Title: I79_010957 – Nuclear pore complex protein Nup155 in Cricetulus griseus

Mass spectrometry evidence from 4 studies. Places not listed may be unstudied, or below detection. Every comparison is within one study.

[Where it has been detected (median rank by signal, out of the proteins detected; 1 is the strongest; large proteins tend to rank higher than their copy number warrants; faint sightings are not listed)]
- CHO-K1GS cells; no. 760 of 4700 (1 study)
- CHO-K1 cells; no. 1700 of 4400 (3 studies, 1500 to 1800)
- V79 cells; no. 1400 of 2200 (1 study)